== FMNL2 – Formin like 2 in Sus scrofa ==

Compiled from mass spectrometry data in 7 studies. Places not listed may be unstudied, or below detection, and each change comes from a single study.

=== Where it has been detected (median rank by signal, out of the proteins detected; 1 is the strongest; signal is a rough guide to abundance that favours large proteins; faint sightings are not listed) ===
  cerebral cortex; #330 of 4600 (1 study)
  anterior pituitary cells; #960 of 6400 (1 study)
  caudate nucleus; #870 of 5100 (1 study)
  lung; #1800 of 6100 (1 study)
  distal colon; #1400 of 3200 (1 study)
  granulosa cells; #1900 of 4300 (1 study)
  pancreatic ductal organoids; #3300 of 8300 (1 study)
  kidney; #2300 of 3300 (1 study)